== Zea mays LOC100192779 – Plastocyanin ==

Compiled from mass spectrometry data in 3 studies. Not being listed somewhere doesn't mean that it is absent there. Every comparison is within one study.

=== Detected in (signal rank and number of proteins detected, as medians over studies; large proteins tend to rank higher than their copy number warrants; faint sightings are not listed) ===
leaf	#310 of 1400 (2 studies, 76 to 550)

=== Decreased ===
water stress vs well-watered, in leaves of drought-sensitive popcorn inbred line L61 (Zea mays var. everta): quantified only in sensitive irrigated (n=3)
PEG osmotic stress vs control in tolerant line, in leaves of popcorn maize seedlings of the osmotic-tolerant inbred line 1824-2: 2.5× (n=3)
PEG osmotic stress vs control in sensitive line, in leaves of popcorn maize seedlings of the osmotic-sensitive inbred line 1877-3: 9.3× (n=3)